**fkb-1 (peptidylprolyl isomerase), Caenorhabditis elegans**

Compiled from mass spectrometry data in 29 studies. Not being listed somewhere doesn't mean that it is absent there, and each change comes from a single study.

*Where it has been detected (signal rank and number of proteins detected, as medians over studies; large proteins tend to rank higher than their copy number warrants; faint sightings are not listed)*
whole body  #530 of 3300 (8 studies, middle half 450 to 770)
whole animal  #670 of 4300 (5 studies, 14 to 1100)
larva  #600 of 3300 (1 study)
embryo  #500 of 1900 (1 study)
dauer larva  #680 of 3100 (1 study)
whole organism  #860 of 4100 (6 studies, 510 to 2200)
whole worm  #510 of 1400 (1 study)
intestine  #740 of 2100 (1 study)
gonad  #840 of 2500 (1 study)
young adult  #1300 of 4900 (3 studies, 530 to 1800)
adult worm  #1000 of 2100 (1 study)
L4 larva  #980 of 1700 (1 study)

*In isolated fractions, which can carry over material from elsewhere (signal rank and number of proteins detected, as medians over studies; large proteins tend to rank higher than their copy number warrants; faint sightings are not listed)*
whole-animal lysate, soluble fraction  #360 of 4000 (1 study)

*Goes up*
single whole adult Caenorhabditis elegans worms; adult day 5 vs adult day 1: 1.7x (n=11)
whole adult C. elegans worms; day 5 vs day 1 of adulthood, wild type: 2.2x (n=4)

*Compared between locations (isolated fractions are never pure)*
Caenorhabditis elegans; gonad vs intestine, tissue pooled from five worms: 2.4x lower (n=4)
Caenorhabditis elegans; gonad vs intestine: 2.8x lower (n=3)